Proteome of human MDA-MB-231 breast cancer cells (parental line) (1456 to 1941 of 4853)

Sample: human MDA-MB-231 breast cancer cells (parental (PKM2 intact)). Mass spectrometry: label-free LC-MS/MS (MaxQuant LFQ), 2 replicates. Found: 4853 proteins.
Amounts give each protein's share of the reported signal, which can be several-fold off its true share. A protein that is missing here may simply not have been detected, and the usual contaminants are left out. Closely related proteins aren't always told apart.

- PDE12 [Q6L8Q7]; 94 ppm
- FAM136A [Q96C01]; 94 ppm
- SNAP23 [O00161]; 94 ppm
- CASP3 [P42574]; 94 ppm
- NMES1 [Q9C002]; 93 ppm
- LUZP1 [Q86V48]; 93 ppm
- PPAT [Q06203]; 93 ppm
- CD151 [P48509]; 93 ppm
- CPSF3 [Q9UKF6]; 93 ppm
- MPST [P25325]; 93 ppm
- RBM3 [P98179]; 93 ppm
- SPR [P35270]; 92 ppm
- FAM162A [Q96A26]; 92 ppm
- CRYZ [Q08257]; 92 ppm
- ECI2 [O75521]; 92 ppm
- PPP1R2/PPP1R2B [P41236]; 92 ppm
- SRPRB [Q9Y5M8]; 92 ppm
- UTP4 [Q969X6]; 92 ppm
- PLCB3 [Q01970]; 92 ppm
- ROCK2 [O75116]; 92 ppm
- PHF5A [Q7RTV0]; 92 ppm
- CIAPIN1 [Q6FI81]; 92 ppm
- TPD52 [P55327]; 91 ppm
- KRR1 [Q13601]; 91 ppm
- USP10 [Q14694]; 91 ppm
- DCAF8 [Q5TAQ9]; 91 ppm
- UGDH [O60701]; 91 ppm
- PTGES2 [Q9H7Z7]; 91 ppm
- TXNL1 [O43396]; 91 ppm
- ADRM1 [Q16186]; 91 ppm
- SEC23IP [Q9Y6Y8]; 91 ppm
- TYMS [P04818]; 91 ppm
- BYSL [Q13895]; 90 ppm
- DENR [O43583]; 90 ppm
- DYNLRB1 [Q9NP97]; 90 ppm
- SEL1L [Q9UBV2]; 90 ppm
- COPS3 [Q9UNS2]; 90 ppm
- NCOA5 [Q9HCD5]; 90 ppm
- ACACA [Q13085]; 90 ppm
- ABCD3 [P28288]; 90 ppm
- RPL7L1 [Q6DKI1]; 90 ppm
- FAM98B [Q52LJ0]; 90 ppm
- EIF2AK2 [P19525]; 90 ppm
- DCTN4 [Q9UJW0]; 89 ppm
- NHERF1 [O14745]; 89 ppm
- CHERP [Q8IWX8]; 89 ppm
- DAD1 [P61803]; 89 ppm
- HRAS [P01112]; 89 ppm
- THOC2 [Q8NI27]; 89 ppm
- NOC2L [Q9Y3T9]; 89 ppm
- PVR [P15151]; 89 ppm
- NAA50 [Q9GZZ1]; 89 ppm
- DBNL [Q9UJU6]; 89 ppm
- SMNDC1 [O75940]; 89 ppm
- COPZ1 [P61923]; 88 ppm
- GGCT [O75223]; 88 ppm
- VAMP3 [Q15836]; 88 ppm
- PKN2 [Q16513]; 88 ppm
- EMC1 [Q8N766]; 88 ppm
- GRSF1 [Q12849]; 88 ppm
- ACSS3 [Q9H6R3]; 88 ppm
- PAWR [Q96IZ0]; 88 ppm
- CSNK2A2 [P19784]; 87 ppm
- ADNP [Q9H2P0]; 87 ppm
- SNX27 [Q96L92]; 87 ppm
- PTCD3 [Q96EY7]; 87 ppm
- NSDHL [Q15738]; 87 ppm
- CRKL [P46109]; 87 ppm
- SGTA [O43765]; 87 ppm
- BRD4 [O60885]; 87 ppm
- PDP1 [Q9P0J1]; 87 ppm
- MCFD2 [Q8NI22]; 87 ppm
- ARHGEF18 [Q6ZSZ5]; 87 ppm
- CEP170 [Q5SW79]; 87 ppm
- PPA2 [Q9H2U2]; 87 ppm
- RAB5B [P61020]; 86 ppm
- ALDH1B1 [P30837]; 86 ppm
- RBM28 [Q9NW13]; 86 ppm
- SLC25A4 [P12235]; 86 ppm
- H3-3A [P84243]; 86 ppm
- NOL6 [Q9H6R4]; 86 ppm
- LSM4 [Q9Y4Z0]; 86 ppm
- SLC25A22 [Q9H936]; 86 ppm
- ETHE1 [O95571]; 86 ppm
- PDS5B [Q9NTI5]; 85 ppm
- ZMPSTE24 [O75844]; 85 ppm
- DST [Q03001]; 85 ppm
- STAMBP [O95630]; 85 ppm
- GPRC5A [Q8NFJ5]; 85 ppm
- UTP18 [Q9Y5J1]; 85 ppm
- NPTN [Q9Y639]; 85 ppm
- THOP1 [P52888]; 84 ppm
- DNAJC10 [Q8IXB1]; 84 ppm
- PYCR2 [Q96C36]; 84 ppm
- AHCTF1 [Q8WYP5]; 84 ppm
- NDUFB10 [O96000]; 84 ppm
- EIF2B4 [Q9UI10]; 84 ppm
- DYNC1LI2 [O43237]; 84 ppm
- NUP58 [Q9BVL2]; 84 ppm
- SF3B5 [Q9BWJ5]; 84 ppm
- YTHDF3 [Q7Z739]; 84 ppm
- LSM6 [P62312]; 83 ppm
- LAMP1 [P11279]; 83 ppm
- RGS10 [O43665]; 83 ppm
- KLC1 [Q07866]; 83 ppm
- AK3 [Q9UIJ7]; 83 ppm
- PEPD [P12955]; 83 ppm
- CTSC [P53634]; 83 ppm
- PFDN1 [O60925]; 83 ppm
- POLD1 [P28340]; 82 ppm
- HTATSF1 [O43719]; 82 ppm
- KPNA3 [O00505]; 82 ppm
- PPID [Q08752]; 82 ppm
- CIAO1 [O76071]; 82 ppm
- DPP9 [Q86TI2]; 82 ppm
- POLR1A [O95602]; 82 ppm
- SUN2 [Q9UH99]; 82 ppm
- IPO4 [Q8TEX9]; 81 ppm
- COPS5 [Q92905]; 81 ppm
- PFAS [O15067]; 81 ppm
- IPO9 [Q96P70]; 81 ppm
- CDC73 [Q6P1J9]; 81 ppm
- SUMF2 [Q8NBJ7]; 81 ppm
- WDR5 [P61964]; 81 ppm
- AFG3L2 [Q9Y4W6]; 81 ppm
- TXLNA [P40222]; 81 ppm
- FAF2 [Q96CS3]; 81 ppm
- UTP20 [O75691]; 81 ppm
- LOX [P28300]; 81 ppm
- COPS6 [Q7L5N1]; 81 ppm
- ARL1 [P40616]; 81 ppm
- EXOSC2 [Q13868]; 81 ppm
- BAG3 [O95817]; 80 ppm
- ASNS [P08243]; 80 ppm
- RFTN1 [Q14699]; 80 ppm
- ILVBL [A1L0T0]; 80 ppm
- PDCD4 [Q53EL6]; 80 ppm
- TOR1AIP2 [Q8NFQ8]; 80 ppm
- QKI [Q96PU8]; 80 ppm
- PPP1CB [P62140]; 80 ppm
- HMGN1 [P05114]; 80 ppm
- TM9SF4 [Q92544]; 80 ppm
- GORASP2 [Q9H8Y8]; 80 ppm
- GRHPR [Q9UBQ7]; 80 ppm
- TBCB [Q99426]; 79 ppm
- TP53BP1 [Q12888]; 79 ppm
- UQCRB [P14927]; 79 ppm
- POLDIP3 [Q9BY77]; 79 ppm
- RIOX2 [Q8IUF8]; 79 ppm
- TRIP6 [Q15654]; 79 ppm
- STAG2 [Q8N3U4]; 79 ppm
- CLTB [P09497]; 79 ppm
- LSG1 [Q9H089]; 79 ppm
- LUC7L3 [O95232]; 79 ppm
- IK [Q13123]; 79 ppm
- NDUFV2 [P19404]; 79 ppm
- YBX3 [P16989]; 78 ppm
- ARHGAP17 [Q68EM7]; 78 ppm
- PPP6R3 [Q5H9R7]; 78 ppm
- NDUFAF2 [Q8N183]; 78 ppm
- LYAR [Q9NX58]; 78 ppm
- DRG1 [Q9Y295]; 78 ppm
- TRMT6 [Q9UJA5]; 78 ppm
- SNX1 [Q13596]; 78 ppm
- CRIM1 [Q9NZV1]; 78 ppm
- SLC25A1 [P53007]; 78 ppm
- LRRC47 [Q8N1G4]; 78 ppm
- TMCO1 [Q9UM00]; 78 ppm
- MAP2K2 [P36507]; 77 ppm
- WDR18 [Q9BV38]; 77 ppm
- TST [Q16762]; 77 ppm
- CPD [O75976]; 77 ppm
- RBBP9 [O75884]; 77 ppm
- PDCD10 [Q9BUL8]; 77 ppm
- PFDN6 [O15212]; 77 ppm
- ACSL5 [Q9ULC5]; 77 ppm
- NUP62 [P37198]; 77 ppm
- GSDME [O60443]; 77 ppm
- ZFPL1 [O95159]; 77 ppm
- ABHD10 [Q9NUJ1]; 77 ppm
- ATP5PF [P18859]; 77 ppm
- SOAT1 [P35610]; 77 ppm
- APEH [P13798]; 77 ppm
- SRSF11 [Q05519]; 76 ppm
- RRP1B [Q14684]; 76 ppm
- FNDC3B [Q53EP0]; 76 ppm
- RFC3 [P40938]; 76 ppm
- SAMM50 [Q9Y512]; 76 ppm
- DNTTIP2 [Q5QJE6]; 76 ppm
- PPP1CC [P36873]; 75 ppm
- KATNAL2 [Q8IYT4]; 75 ppm
- MYADM [Q96S97]; 75 ppm
- EIF2B1 [Q14232]; 75 ppm
- HLA-B [P01889]; 75 ppm
- CSRP2 [Q16527]; 75 ppm
- TIMM50 [Q3ZCQ8]; 75 ppm
- MRPL4 [Q9BYD3]; 75 ppm
- PREB [Q9HCU5]; 75 ppm
- UTRN [P46939]; 75 ppm
- IFIT2 [P09913]; 74 ppm
- DNAJC7 [Q99615]; 74 ppm
- UTP15 [Q8TED0]; 74 ppm
- ACOX1 [Q15067]; 74 ppm
- ERRFI1 [Q9UJM3]; 74 ppm
- AFDN [P55196]; 74 ppm
- SCFD1 [Q8WVM8]; 74 ppm
- PPP5C [P53041]; 74 ppm
- POR [P16435]; 74 ppm
- TMEM263 [Q8WUH6]; 74 ppm
- PARVA [Q9NVD7]; 73 ppm
- RANBP3 [Q9H6Z4]; 73 ppm
- NMD3 [Q96D46]; 73 ppm
- LRRC8E [Q6NSJ5]; 73 ppm
- ACBD5 [Q5T8D3]; 73 ppm
- NIBAN1 [Q9BZQ8]; 73 ppm
- MPRIP [Q6WCQ1]; 72 ppm
- TUBG1/TUBG2 [P23258]; 72 ppm
- ATP5MF [P56134]; 72 ppm
- RAB13 [P51153]; 72 ppm
- UBE2D3 [P61077]; 72 ppm
- ATOX1 [O00244]; 72 ppm
- XPO7 [Q9UIA9]; 72 ppm
- TAP1 [Q03518]; 72 ppm
- UBE2O [Q9C0C9]; 71 ppm
- UPP1 [Q16831]; 71 ppm
- PTRHD1 [Q6GMV3]; 71 ppm
- UBTF [P17480]; 71 ppm
- ACOT1 [Q86TX2]; 71 ppm
- CGAS [Q8N884]; 71 ppm
- ITGA6 [P23229]; 71 ppm
- NUP107 [P57740]; 71 ppm
- EMG1 [Q92979]; 70 ppm
- REXO2 [Q9Y3B8]; 70 ppm
- ADAM10 [O14672]; 70 ppm
- OSBPL3 [Q9H4L5]; 70 ppm
- FADS2 [O95864]; 70 ppm
- TACO1 [Q9BSH4]; 70 ppm
- PPP1R18 [Q6NYC8]; 70 ppm
- FLOT1 [O75955]; 70 ppm
- CCDC6 [Q16204]; 70 ppm
- ERGIC1 [Q969X5]; 70 ppm
- CAPZA2 [P47755]; 70 ppm
- CRK [P46108]; 70 ppm
- LPCAT1 [Q8NF37]; 70 ppm
- M6PR [P20645]; 70 ppm
- PLD3 [Q8IV08]; 69 ppm
- TSFM [P43897]; 69 ppm
- SRRM1 [Q8IYB3]; 69 ppm
- CCDC50 [Q8IVM0]; 69 ppm
- PDLIM7 [Q9NR12]; 69 ppm
- PSMD10 [O75832]; 69 ppm
- PELP1 [Q8IZL8]; 69 ppm
- SLC29A1 [Q99808]; 69 ppm
- BLVRA [P53004]; 69 ppm
- YES1 [P07947]; 69 ppm
- YAP1 [P46937]; 69 ppm
- CIRBP [Q14011]; 69 ppm
- NUP188 [Q5SRE5]; 68 ppm
- LPP [Q93052]; 68 ppm
- VPS28 [Q9UK41]; 68 ppm
- NOTCH2 [Q04721]; 68 ppm
- TBCD [Q9BTW9]; 68 ppm
- CROCC [Q5TZA2]; 68 ppm
- HAT1 [O14929]; 68 ppm
- ACAD9 [Q9H845]; 68 ppm
- DNAJC9 [Q8WXX5]; 68 ppm
- COMMD3 [Q9UBI1]; 68 ppm
- TTC1 [Q99614]; 68 ppm
- NDUFB9 [Q9Y6M9]; 68 ppm
- XAB2 [Q9HCS7]; 68 ppm
- PRKACA [P17612]; 68 ppm
- FAM3C [Q92520]; 68 ppm
- CLPX [O76031]; 68 ppm
- RUFY1 [Q96T51]; 68 ppm
- SRSF10 [O75494]; 68 ppm
- SURF4 [O15260]; 67 ppm
- ELP1 [O95163]; 67 ppm
- STK38 [Q15208]; 67 ppm
- HIBCH [Q6NVY1]; 67 ppm
- ECI1 [P42126]; 67 ppm
- RELA [Q04206]; 67 ppm
- GOLGA3 [Q08378]; 67 ppm
- WDR82 [Q6UXN9]; 67 ppm
- LACTB2 [Q53H82]; 67 ppm
- LAMC2 [Q13753]; 67 ppm
- WAPL [Q7Z5K2]; 67 ppm
- ACAA2 [P42765]; 67 ppm
- MAVS [Q7Z434]; 67 ppm
- GAMT [Q14353]; 66 ppm
- MRE11 [P49959]; 66 ppm
- CPSF2 [Q9P2I0]; 66 ppm
- KDM1A [O60341]; 66 ppm
- TAPBP [O15533]; 66 ppm
- NUP37 [Q8NFH4]; 66 ppm
- AK1 [P00568]; 66 ppm
- NUP88 [Q99567]; 66 ppm
- NAA25 [Q14CX7]; 66 ppm
- MEAK7 [Q6P9B6]; 66 ppm
- DDX19B [Q9UMR2]; 66 ppm
- TNPO2 [O14787]; 66 ppm
- HDGFL2 [Q7Z4V5]; 66 ppm
- CLINT1 [Q14677]; 66 ppm
- FIP1L1 [Q6UN15]; 65 ppm
- SH3GL1 [Q99961]; 65 ppm
- PCNP [Q8WW12]; 65 ppm
- NUP50 [Q9UKX7]; 65 ppm
- ARPC5 [O15511]; 65 ppm
- ATP5F1D [P30049]; 65 ppm
- NCAPG [Q9BPX3]; 65 ppm
- TSNAX [Q99598]; 65 ppm
- UBXN4 [Q92575]; 65 ppm
- PCYT1A [P49585]; 65 ppm
- HTRA2 [O43464]; 65 ppm
- PRNP [P04156]; 65 ppm
- PPP6C [O00743]; 64 ppm
- ATP5ME [P56385]; 64 ppm
- THOC1 [Q96FV9]; 64 ppm
- DDAH2 [O95865]; 64 ppm
- POLR1C [O15160]; 64 ppm
- PNPLA6 [Q8IY17]; 64 ppm
- STC1 [P52823]; 64 ppm
- GFM1 [Q96RP9]; 64 ppm
- USP47 [Q96K76]; 64 ppm
- CPT2 [P23786]; 64 ppm
- LIMS1 [P48059]; 63 ppm
- TAP2 [Q03519]; 63 ppm
- PIN1 [Q13526]; 63 ppm
- PRPS2 [P11908]; 63 ppm
- GHITM [Q9H3K2]; 63 ppm
- CLUH [O75153]; 63 ppm
- MAP2K3 [P46734]; 63 ppm
- ATP5MK [Q96IX5]; 63 ppm
- PAPSS1 [O43252]; 63 ppm
- NAE1 [Q13564]; 63 ppm
- NOP10 [Q9NPE3]; 63 ppm
- BAZ1B [Q9UIG0]; 63 ppm
- MICAL2 [O94851]; 63 ppm
- ACP1 [P24666]; 63 ppm
- PTPN23 [Q9H3S7]; 63 ppm
- YME1L1 [Q96TA2]; 63 ppm
- USP24 [Q9UPU5]; 63 ppm
- FAM91A1 [Q658Y4]; 63 ppm
- MPHOSPH10 [O00566]; 63 ppm
- UBE2C [O00762]; 63 ppm
- STAMBPL1 [Q96FJ0]; 63 ppm
- UCHL5 [Q9Y5K5]; 62 ppm
- PODXL [O00592]; 62 ppm
- MRPL37 [Q9BZE1]; 62 ppm
- CD47 [Q08722]; 62 ppm
- KIFBP [Q96EK5]; 62 ppm
- GSDMD [P57764]; 62 ppm
- UBE2K [P61086]; 62 ppm
- PWP1 [Q13610]; 62 ppm
- RAD50 [Q92878]; 62 ppm
- RRS1 [Q15050]; 62 ppm
- ARFIP1 [P53367]; 62 ppm
- S100A4 [P26447]; 62 ppm
- AATF [Q9NY61]; 62 ppm
- DNMBP [Q6XZF7]; 61 ppm
- COPG2 [Q9UBF2]; 61 ppm
- ARL3 [P36405]; 61 ppm
- UQCRFS1/UQCRFS1P1 [P47985]; 61 ppm
- GLG1 [Q92896]; 61 ppm
- RNMT [O43148]; 61 ppm
- SEC24D [O94855]; 61 ppm
- CPSF7 [Q8N684]; 61 ppm
- SIN3A [Q96ST3]; 61 ppm
- RAD21 [O60216]; 61 ppm
- DCUN1D1 [Q96GG9]; 61 ppm
- PPP3CA [Q08209]; 61 ppm
- SAAL1 [Q96ER3]; 61 ppm
- ZC3H14 [Q6PJT7]; 61 ppm
- SLC30A7 [Q8NEW0]; 61 ppm
- IFITM3 [Q01628]; 60 ppm
- YTHDF2 [Q9Y5A9]; 60 ppm
- AGO2 [Q9UKV8]; 60 ppm
- JPT2 [Q9H910]; 60 ppm
- CDK2 [P24941]; 60 ppm
- UBR5 [O95071]; 60 ppm
- AASDHPPT [Q9NRN7]; 60 ppm
- ATP6V1E1 [P36543]; 60 ppm
- MDN1 [Q9NU22]; 60 ppm
- SCCPDH [Q8NBX0]; 60 ppm
- POLR1E [Q9GZS1]; 60 ppm
- DHX16 [O60231]; 60 ppm
- SEPHS1 [P49903]; 60 ppm
- SLC2A3/SLC2A14 [P11169]; 60 ppm
- HEXIM1 [O94992]; 60 ppm
- CUTA [O60888]; 60 ppm
- CORO7 [P57737]; 60 ppm
- PLIN2 [Q99541]; 60 ppm
- SUPT6H [Q7KZ85]; 60 ppm
- ERAP1 [Q9NZ08]; 59 ppm
- RRM2 [P31350]; 59 ppm
- NOC3L [Q8WTT2]; 59 ppm
- PRPF38B [Q5VTL8]; 59 ppm
- UBA3 [Q8TBC4]; 59 ppm
- STX5 [Q13190]; 59 ppm
- YKT6 [O15498]; 59 ppm
- QSOX2 [Q6ZRP7]; 59 ppm
- SPTLC1 [O15269]; 59 ppm
- LPXN [O60711]; 59 ppm
- AP2S1 [P53680]; 59 ppm
- RAP1GDS1 [P52306]; 59 ppm
- DAP3 [P51398]; 59 ppm
- RRP1 [P56182]; 59 ppm
- EXOSC7 [Q15024]; 59 ppm
- WBP11 [Q9Y2W2]; 59 ppm
- LSM3 [P62310]; 58 ppm
- LBR [Q14739]; 58 ppm
- WDR74 [Q6RFH5]; 58 ppm
- PYCR3 [Q53H96]; 58 ppm
- RRP9 [O43818]; 58 ppm
- DHCR7 [Q9UBM7]; 58 ppm
- RBM10 [P98175]; 58 ppm
- PMPCA [Q10713]; 58 ppm
- LYPLA1 [O75608]; 58 ppm
- TMEM205 [Q6UW68]; 58 ppm
- TIPRL [O75663]; 58 ppm
- WDHD1 [O75717]; 58 ppm
- MIX23 [Q4VC31]; 58 ppm
- NUP43 [Q8NFH3]; 58 ppm
- PRPSAP2 [O60256]; 58 ppm
- UGCG [Q16739]; 58 ppm
- BLVRB [P30043]; 58 ppm
- MCCC2 [Q9HCC0]; 57 ppm
- PRPSAP1 [Q14558]; 57 ppm
- PFDN5 [Q99471]; 57 ppm
- ZRANB2 [O95218]; 57 ppm
- NPC2 [P61916]; 57 ppm
- SF3B4 [Q15427]; 57 ppm
- CEP250 [Q9BV73]; 57 ppm
- PPT1 [P50897]; 57 ppm
- ACBD3 [Q9H3P7]; 57 ppm
- STAM [Q92783]; 57 ppm
- CDC27 [P30260]; 57 ppm
- UTP14A [Q9BVJ6]; 57 ppm
- TRIM33 [Q9UPN9]; 57 ppm
- NTMT1 [Q9BV86]; 56 ppm
- PABPN1/BCL2L2 [Q86U42]; 56 ppm
- EXOSC3 [Q9NQT5]; 56 ppm
- APP [P05067]; 56 ppm
- RAB34 [Q9BZG1]; 56 ppm
- LIMCH1 [Q9UPQ0]; 56 ppm
- FAF1 [Q9UNN5]; 56 ppm
- GPX1 [P07203]; 56 ppm
- TM9SF2 [Q99805]; 56 ppm
- GRWD1 [Q9BQ67]; 56 ppm
- GIGYF2 [Q6Y7W6]; 56 ppm
- FAR1 [Q8WVX9]; 56 ppm
- CPSF1 [Q10570]; 56 ppm
- MCCC1 [Q96RQ3]; 56 ppm
- EXOSC6 [Q5RKV6]; 56 ppm
- IDH2 [P48735]; 56 ppm
- PI4K2A [Q9BTU6]; 55 ppm
- LEMD3 [Q9Y2U8]; 55 ppm
- UHRF1 [Q96T88]; 55 ppm
- NFKB1 [P19838]; 55 ppm
- OSGEP [Q9NPF4]; 55 ppm
- UFD1 [Q92890]; 55 ppm
- RIF1 [Q5UIP0]; 55 ppm
- DNAJC5 [Q9H3Z4]; 55 ppm
- RAB8B [Q92930]; 55 ppm
- MESD [Q14696]; 55 ppm
- ASAP1 [Q9ULH1]; 55 ppm
- CISD2 [Q8N5K1]; 55 ppm
- SUCLA2 [Q9P2R7]; 55 ppm
- NOP14 [P78316]; 55 ppm
- LAMTOR1 [Q6IAA8]; 55 ppm
- EXOC7 [Q9UPT5]; 55 ppm
- CMAS [Q8NFW8]; 55 ppm
- ZCCHC8 [Q6NZY4]; 55 ppm
- NDUFAB1 [O14561]; 55 ppm
- MICOS10 [Q5TGZ0]; 54 ppm
- GSTK1 [Q9Y2Q3]; 54 ppm
- ZNF207 [O43670]; 54 ppm
- DDX56 [Q9NY93]; 54 ppm
- ELOVL1 [Q9BW60]; 54 ppm
- DNAAF5 [Q86Y56]; 54 ppm
- PDCL3 [Q9H2J4]; 54 ppm
- MRPS27 [Q92552]; 54 ppm
- SYAP1 [Q96A49]; 54 ppm
- TGOLN2 [O43493]; 54 ppm
- MACROD1 [Q9BQ69]; 54 ppm
- TRIR [Q9BQ61]; 54 ppm
- NDUFS8 [O00217]; 54 ppm